Title: Bos taurus DCXR, L-xylulose reductase [Q1JP75]

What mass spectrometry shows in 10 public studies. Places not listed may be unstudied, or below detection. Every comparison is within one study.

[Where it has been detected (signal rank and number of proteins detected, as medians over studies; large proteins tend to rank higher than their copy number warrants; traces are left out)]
kidney	#320 of 5200 (1 study)
liver	#140 of 720 (1 study)
vitreous humor	#540 of 1200 (1 study)
anterior pituitary	#1000 of 3800 (1 study)
submandibular gland	#940 of 3100 (1 study)
rumen epithelium	#1500 of 3000 (1 study)
arcuate nucleus	#2000 of 4300 (1 study)

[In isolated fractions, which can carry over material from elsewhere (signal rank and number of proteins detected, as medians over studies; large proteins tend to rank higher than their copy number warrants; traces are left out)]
oviduct, decellularized extracellular matrix	#400 of 2500 (1 study)
liver, membranes	#280 of 1000 (1 study)

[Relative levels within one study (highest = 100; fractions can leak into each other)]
oviduct decellularized extracellular matrix 100, ovarian cortex decellularized extracellular matrix 55, ovarian medulla decellularized extracellular matrix 43, endometrium decellularized extracellular matrix 34

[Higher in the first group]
heat inactivation after EV depletion vs no heat inactivation [small extracellular vesicles isolated by ultracentrifugation from foetal bovine serum]: 2x (n=3)
heat inactivation after EV depletion vs heat inactivation before EV depletion [small extracellular vesicles isolated by ultracentrifugation from foetal bovine serum]: 2x (n=3)

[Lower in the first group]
high plane of nutrition vs moderate plane of nutrition [anterior pituitary gland of 21-week-old Angus heifer calves]: 2.5x (n=12)

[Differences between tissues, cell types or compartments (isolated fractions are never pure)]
endometrium vs oviduct [Bos taurus decellularized extracellular matrix]: 2.5x lower (n=10)